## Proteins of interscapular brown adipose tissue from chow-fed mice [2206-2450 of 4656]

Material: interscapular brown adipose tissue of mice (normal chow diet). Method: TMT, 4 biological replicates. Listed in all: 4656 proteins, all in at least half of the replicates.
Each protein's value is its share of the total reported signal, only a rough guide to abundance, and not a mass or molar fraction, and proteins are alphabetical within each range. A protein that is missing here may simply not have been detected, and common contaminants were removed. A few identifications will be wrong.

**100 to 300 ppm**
Lysosomal cobalamin transporter ABCD4 (Abcd4); ATP-binding cassette sub-family F member 2 (Abcf2); ATP-binding cassette sub-family F member 3 (Abcf3); 3-ketoacyl-CoA thiolase A, peroxisomal (Acaa1a); Arf-GAP with coiled-coil, ANK repeat and PH domain-containing protein 2 (Acap2); Angiotensin-converting enzyme (Ace); Actin-related protein 10 (Actr10); AH receptor-interacting protein (Aip); Anoctamin-6 (Ano6); Annexin A1 (Anxa1); AP-3 complex subunit beta-1 (Ap3b1); AP-3 complex subunit mu-1 (Ap3m1); AP-3 complex subunit sigma-1 (Ap3s1); Rho GTPase-activating protein 26 (Arhgap26); Arylsulfatase B (Arsb); BRISC and BRCA1-A complex member 1 (Babam1); 2-oxoisovalerate dehydrogenase subunit beta, mitochondrial (Bckdhb); Branched-chain alpha-ketoacid dehydrogenase kinase (Bckdk); Coiled-coil domain-containing protein 25 (Ccdc25); Cyclin-dependent kinase 4 (Cdk4).
Ceramide transfer protein (Cert1); Coiled-coil-helix-coiled-coil-helix domain-containing protein 2 (Chchd2); Chloride intracellular channel protein 5 (Clic5); Protein canopy homolog 4 (Cnpy4); Cytochrome c oxidase assembly factor 7 (Coa7); Conserved oligomeric Golgi complex subunit 2 (Cog2); Q80X68_MOUSE Citrate synthase (Csl); Cysteine and glycine-rich protein 2 (Csrp2); Cytoplasmic FMR1-interacting protein 1 (Cyfip1); Cytochrome P450 20A1 (Cyp20a1); Cytochrome P450 2U1 (Cyp2u1); B8JK07_MOUSE Protein Cyp4f13 (Cyp4f13); ATP-dependent RNA helicase DDX3X (Ddx3x); Putative pre-mRNA-splicing factor ATP-dependent RNA helicase DHX32 (Dhx32); ATP-dependent DNA/RNA helicase DHX36 (Dhx36); DnaJ homolog subfamily B member 6 (Dnajb6); DnaJ homolog subfamily C member 2 (Dnajc2); Dedicator of cytokinesis protein 5 (Dock5); Dedicator of cytokinesis protein 8 (Dock8); Dual specificity protein phosphatase 3 (Dusp3).
Transcription factor COE1 (Ebf1); B1AUN2_MOUSE MCG14442 (Eif2b3); Engulfment and cell motility protein 2 (Elmo2); Elongator complex protein 4 (Elp4); Ectonucleoside triphosphate diphosphohydrolase 2 (Entpd2); Oxaloacetate tautomerase FAHD1, mitochondrial (Fahd1); Protein FAM3C (Fam3c); Phenylalanine--tRNA ligase, mitochondrial (Fars2); F-box only protein 22 (Fbxo22); Peptidyl-prolyl cis-trans isomerase FKBP7 (Fkbp7); Q6P5B5_MOUSE Fragile X mental retardation syndrome-related protein 2 (Fxr2); Ras GTPase-activating protein-binding protein 2 (G3bp2); Guanylate-binding protein 7 (Gbp7); Geranylgeranyl pyrophosphate synthase (Ggps1); E9Q2E4_MOUSE Protein Gm15800 (Gm15800); Guanine nucleotide-binding protein G(o) subunit alpha (Gnao1); Golgi-associated PDZ and coiled-coil motif-containing protein (Gopc); Q8VCU2_MOUSE Glycosylphosphatidylinositol specific phospholipase D1 (Gpld1); Glutathione peroxidase 7 (Gpx7); Q3TMP1_MOUSE General transcription factor IIIC, polypeptide 3 (Gtf3c3).
Histone H1.5 (H1-5); Histone H2AX (H2ax); Holocytochrome c-type synthase (Hccs); Histone deacetylase 5 (Hdac5); Protein deacetylase HDAC6 (Hdac6); Hippocalcin-like protein 1 (Hpcal1); Probable gluconokinase (Idnk); Integrin alpha-V (Itgav); Importin subunit alpha-7 (Kpna6); E9PYF4_MOUSE Protein Lmo7 (Lmo7); Microtubule-associated protein RP/EB family member 3 (Mapre3); E3 ubiquitin-protein ligase MARCHF5 (Marchf5); Myristoylated alanine-rich C-kinase substrate (Marcks); Cell surface glycoprotein MUC18 (Mcam); Methylthioribose-1-phosphate isomerase (Mri1); Large ribosomal subunit protein uL22m (Mrpl22); Large ribosomal subunit protein uL4m (Mrpl4); Mitochondrial translation release factor in rescue (Mtrfr); Myosin-7B (Myh7b); E9Q1F5_MOUSE Protein Myo5c (Myo5c).
NADH dehydrogenase [ubiquinone] 1 alpha subcomplex assembly factor 2 (Ndufaf2); 5'(3')-deoxyribonucleotidase, cytosolic type (Nt5c); NudC domain-containing protein 3 (Nudcd3); ADP-sugar pyrophosphatase (Nudt5); Nuclear pore complex protein Nup98-Nup96 (Nup98); OCIA domain-containing protein 1 (Ociad1); Ubiquitin thioesterase OTUB1 (Otub1); H-2 class I histocompatibility antigen, alpha chain (P01896); Phosducin-like protein 3 (Pdcl3); cGMP-dependent 3',5'-cyclic phosphodiesterase (Pde2a); 6-phosphogluconolactonase (Pgls); Membrane-associated progesterone receptor component 2 (Pgrmc2); Phytanoyl-CoA dioxygenase, peroxisomal (Phyh); Phospholipid phosphatase 3 (Plpp3); Inositol hexakisphosphate and diphosphoinositol-pentakisphosphate kinase 1 (Ppip5k1); A6H644_MOUSE Protein phosphatase 1 regulatory subunit 12 (Ppp1r12b); Serine/threonine-protein phosphatase 2A 56 kDa regulatory subunit beta isoform (Ppp2r5b); Serine/threonine-protein phosphatase 4 regulatory subunit 3B (Ppp4r3b); Peptidylprolyl isomerase domain and WD repeat-containing protein 1 (Ppwd1); cGMP-dependent protein kinase 1 (Prkg1).
E9QQ57_MOUSE Periaxin (Prx); Proteasome assembly chaperone 2 (Psmg2); Focal adhesion kinase 1 (Ptk2); Peptidyl-tRNA hydrolase 2, mitochondrial (Ptrh2); Ras-related protein Rab-6A (Rab6a); Ras-related protein Rab-6B (Rab6b); RB1-inducible coiled-coil protein 1 (Rb1cc1); Splicing factor 45 (Rbm17); Large ribosomal subunit protein eL43 (Rpl37a); Ribonucleoside-diphosphate reductase large subunit (Rrm1); Protein RUFY3 (Rufy3); Protein scribble homolog (Scrib); Selenide, water dikinase 2 (Sephs2); Superkiller complex protein 2 (Skic2); Guanine nucleotide exchange protein SMCR8 (Smcr8); Synaptosomal-associated protein 23 (Snap23); Small nuclear ribonucleoprotein Sm D2 (Snrpd2); Sortilin (Sort1); Son of sevenless homolog 2 (Sos2); Signal recognition particle 14 kDa protein (Srp14).
Serrate RNA effector molecule homolog (Srrt); Q8R2K3_MOUSE Single-stranded DNA-binding protein (Ssbp1); Cohesin subunit SA-2 (Stag2); Striatin-interacting protein 1 (Strip1); FACT complex subunit SPT16 (Supt16h); Synaptotagmin-1 (Syt1); Tapasin-related protein (Tapbpl); Transmembrane protein 143 (Tmem143); Tumor protein D54 (Tpd52l2); Thioredoxin-interacting protein (Txnip); NEDD8-conjugating enzyme Ubc12 (Ube2m); E3 ubiquitin-protein ligase UBR1 (Ubr1); E3 ubiquitin-protein ligase UBR2 (Ubr2); Ubiquitin carboxyl-terminal hydrolase isozyme L1 (Uchl1); Regulator of nonsense transcripts 2 (Upf2); WW domain-containing oxidoreductase (Wwox).

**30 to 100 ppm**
ATP-dependent translocase ABCB1 (Abcb1b); Iron-sulfur clusters transporter ABCB7, mitochondrial (Abcb7); Palmitoyl-protein thioesterase ABHD10, mitochondrial (Abhd10); Acireductone dioxygenase (Adi1); Mitochondrial 10-formyltetrahydrofolate dehydrogenase (Aldh1l2); Ankyrin repeat and LEM domain-containing protein 2 (Ankle2); Annexin A3 (Anxa3); ADP-ribosylation factor 5 (Arf5); ADP-ribosylation factor-like protein 8A (Arl8a); Actin-related protein 2/3 complex subunit 5 (Arpc5); Outer mitochondrial transmembrane helix translocase (Atad1); Ataxin-10 (Atxn10); Bcl-2-like protein 13 (Bcl2l13); Coiled-coil domain-containing protein 127 (Ccdc127); Scavenger receptor cysteine-rich type 1 protein M130 (Cd163); V9GX43_MOUSE CUGBP Elav-like family member 2 (Celf2); Charged multivesicular body protein 5 (Chmp5); Cleavage and polyadenylation specificity factor subunit 6 (Cpsf6); Coxsackievirus and adenovirus receptor homolog (Cxadr); DDB1- and CUL4-associated factor 8 (Dcaf8); Dynactin subunit 6 (Dctn6).
Dedicator of cytokinesis protein 6 (Dock6); Destrin (Dstn); Protein EFR3 homolog A (Efr3a); Probable RNA-binding protein EIF1AD (Eif1ad); Eukaryotic translation initiation factor 3 subunit K (Eif3k); Echinoderm microtubule-associated protein-like 3 (Eml3); Constitutive coactivator of PPAR-gamma-like protein 2 (Fam120c); Protein FAM98A (Fam98a); E9QKY4_MOUSE FYVE, RhoGEF and PH domain-containing protein 5 (Fgd5); Dimethylaniline monooxygenase [N-oxide-forming] 2 (Fmo2); ADP-ribosylation factor-binding protein GGA1 (Gga1); Lactoylglutathione lyase (Glo1); Guanine nucleotide-binding protein G(I)/G(S)/G(O) subunit gamma-12 (Gng12); GTP-binding protein 10 (Gtpbp10); PTB domain-containing engulfment adapter protein 1 (Gulp1); HBS1-like protein (Hbs1l); Beta-hexosaminidase subunit beta (Hexb); Heat shock 70 kDa protein 14 (Hspa14); Heat shock protein beta-1 (Hspb1); Heat shock protein beta-8 (Hspb8); Kinesin-like protein KIF3B (Kif3b).
Kynurenine--oxoglutarate transaminase 1 (Kyat1); Endoribonuclease LACTB2 (Lactb2); Ragulator complex protein LAMTOR5 (Lamtor5); Microtubule-associated protein 1A (Map1a); Mitogen-activated protein kinase kinase kinase kinase 2 (Map4k2); Large ribosomal subunit protein mL45 (Mrpl45); Myotubularin (Mtm1); Unconventional myosin-Id (Myo1d); BOS complex subunit NCLN (Ncln); Acyl carrier protein, mitochondrial (Ndufab1); NADH dehydrogenase [ubiquinone] 1 beta subcomplex subunit 6 (Ndufb6); Nucleoside diphosphate kinase 3 (Nme3); RNA cytosine C(5)-methyltransferase NSUN2 (Nsun2); Nucleoside diphosphate-linked moiety X motif 6 (Nudt6); Proton channel OTOP1 (Otop1); Palladin (Palld); Sister chromatid cohesion protein PDS5 homolog A (Pds5a); Peroxisomal membrane protein 11B (Pex11b); 6-phosphofructo-2-kinase/fructose-2,6-bisphosphatase 1 (Pfkfb1); Phosphatidylinositol 4-phosphate 3-kinase C2 domain-containing subunit alpha (Pik3c2a); Patatin-like phospholipase domain-containing protein 6 (Pnpla6).
Neurabin-2 (Ppp1r9b); Serine/threonine-protein phosphatase 2A 56 kDa regulatory subunit epsilon isoform (Ppp2r5e); Serine/threonine-protein phosphatase 4 regulatory subunit 2 (Ppp4r2); Tyrosine-protein phosphatase non-receptor type 23 (Ptpn23); Glycogen phosphorylase, muscle form (Pygm); Sulfhydryl oxidase 1 (Qsox1); Ras-related protein Rab-5A (Rab5a); Rab-like protein 3 (Rabl3); Ras-interacting protein 1 (Rasip1); Ribonucleoprotein PTB-binding 1 (Raver1); RNA-binding protein 39 (Rbm39); Ribosomal L1 domain-containing protein 1 (Rsl1d1); Ryanodine receptor 1 (Ryr1); Scaffold attachment factor B1 (Safb); Small COPII coat GTPase SAR1B (Sar1b); Sarcosine dehydrogenase, mitochondrial (Sardh); Protein SCO1 homolog, mitochondrial (Sco1); Pigment epithelium-derived factor (Serpinf1); Vacuolar-sorting protein SNF8 (Snf8); Vinexin (Sorbs3); Serine/arginine-rich splicing factor 2 (Srsf2).
Serine/arginine-rich splicing factor 6 (Srsf6); Signal transducing adapter molecule 1 (Stam); Stromal interaction molecule 1 (Stim1); Serine/threonine-protein kinase 38-like (Stk38l); TBC1 domain family member 8B (Tbc1d8b); Q80YQ1_MOUSE Thrombospondin 1 (Thbs1); THO complex subunit 2 (Thoc2); Transmembrane protein 201 (Tmem201); DNA topoisomerase I, mitochondrial (Top1mt); CCA tRNA nucleotidyltransferase 1, mitochondrial (Trnt1); Splicing factor U2AF 65 kDa subunit (U2af2); Ubiquitin-associated protein 2 (Ubap2); Ubiquitin conjugation factor E4 B (Ube4b); UBX domain-containing protein 4 (Ubxn4); Ufm1-specific protease 2 (Ufsp2); Unconventional prefoldin RPB5 interactor (Uri1); Vasodilator-stimulated phosphoprotein (Vasp); Vacuolar protein sorting-associated protein 11 homolog (Vps11); Vacuolar protein sorting-associated protein 33B (Vps33b); von Willebrand factor A domain-containing protein 1 (Vwa1); WASH complex subunit 5 (Washc5).
Protein wntless homolog (Wls); Tyrosine--tRNA ligase, mitochondrial (Yars2); Zinc finger protein 292 (Zfp292); Protein ZNRD2 (Znrd2).